**Mus musculus Bfsp2, Phakinin**

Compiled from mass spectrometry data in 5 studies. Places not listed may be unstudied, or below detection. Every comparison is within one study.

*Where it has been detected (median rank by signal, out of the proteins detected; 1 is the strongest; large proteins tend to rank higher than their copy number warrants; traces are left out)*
lens fiber cells	rank 21 of 2300 (1 study)
lens	rank 41 of 3100 (2 studies, 23 to 59)
cornea (Mus musculus with Homo sapiens)	rank 400 of 830 (1 study)

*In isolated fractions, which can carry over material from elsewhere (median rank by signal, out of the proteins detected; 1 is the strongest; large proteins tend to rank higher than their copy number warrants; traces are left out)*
lens, membranes	rank 6 of 330 (1 study)
lens, cytoskeleton	rank 6 of 200 (1 study)

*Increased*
postnatal day 1 vs embryonic day 15.5, wild type — whole lenses of postnatal day 1 C57BL/6J mice vs whole lenses of embryonic day 15.5 C57BL/6J mice — 2.3× (n=3)
postnatal day 30 vs postnatal day 1, wild type — whole lenses of postnatal day 30 C57BL/6J mice vs whole lenses of postnatal day 1 C57BL/6J mice — 2× (n=3)

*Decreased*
K6W-Ub transgenic vs wild type, at postnatal day 1 — whole lenses of postnatal day 1 C57BL/6J mice — 3× (n=3)